Pseudomonas putida betA – Oxygen-dependent choline dehydrogenase [Q88CW6]

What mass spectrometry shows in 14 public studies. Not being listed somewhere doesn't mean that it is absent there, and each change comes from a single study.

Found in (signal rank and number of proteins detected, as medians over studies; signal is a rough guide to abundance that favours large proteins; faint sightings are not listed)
* cultured cells [no. 820 of 2000 (14 studies, middle half 710 to 970)]

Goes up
* glucose with acetate vs glucose alone [Pseudomonas putida KT2440 wild-type strain cultures]: 2.3-fold (n=3)
* 24 h vs 8 h in deepwell plates [Pseudomonas putida KT2440 engineered strain 2595]: 1.9-fold (n=3)
* 48 h vs 8 h in deepwell plates [Pseudomonas putida KT2440 engineered strain 2595]: 2.8-fold (n=3)
* 48 h vs 8 h in tubes [Pseudomonas putida KT2440 engineered strain 2595]: 1.5-fold (n=3)
* CRISPRi PP_0368+PP_0437 vs control strain [Pseudomonas putida KT2440 CRISPRi strains engineered for isoprenol production]: 1.9-fold (n=3)
* CRISPRi PP_0368+PP_0751+PP_0813 vs control strain [Pseudomonas putida KT2440 CRISPRi strains engineered for isoprenol production]: 1.9-fold (n=3)
* CRISPRi PP_0368+PP_0812+PP_0814 vs control strain [Pseudomonas putida KT2440 CRISPRi strains engineered for isoprenol production]: 1.8-fold (n=3)
* gacA E197K and fabB L77P double mutant vs parental strain, both grown in 100 mM acetate [genome-reduced Pseudomonas putida KT2440 SEM1.4 cells grown on acetate minimal medium]: 1.6-fold (n=4)

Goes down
* CRISPRi of PP_0226, PP_0597, PP_4678 vs control strain [Pseudomonas putida KT2440 cultures]: 1.7-fold (n=3)
* 30 mM NaF vs no NaF in PP_3125 deletion [Pseudomonas putida KT2440 cells in early exponential growth]: 2.3-fold (n=3)
* 0.2 mM NaF vs no NaF in crcB deletion [Pseudomonas putida KT2440 cells in early exponential growth]: 2-fold (n=3)